# Membrane associated histidine-rich protein 1 (PF3D7_1370300) in Plasmodium falciparum

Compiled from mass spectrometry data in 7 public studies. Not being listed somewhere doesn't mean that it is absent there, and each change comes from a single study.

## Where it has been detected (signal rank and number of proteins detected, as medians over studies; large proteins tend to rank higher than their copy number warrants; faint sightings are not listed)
cultured cells [rank 69 of 3500 (3 studies, 16 to 120)]
gametocytes [rank 140 of 4300 (1 study)]
asexual blood stage (Plasmodium falciparum with Homo sapiens) [rank 340 of 5900 (1 study)]
stage V gametocytes [rank 740 of 2300 (1 study)]
cultured cells (Plasmodium falciparum with Homo sapiens) [rank 1600 of 2500 (1 study)]

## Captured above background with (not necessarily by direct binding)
PfSAMS-GFP-BirA pull-down vs wild-type NF54 control pull-down [streptavidin pull-downs from schizont-stage Plasmodium falciparum NF54 parasites cultured in human erythrocytes]: quantified only in PfSAMS BioID (n=3)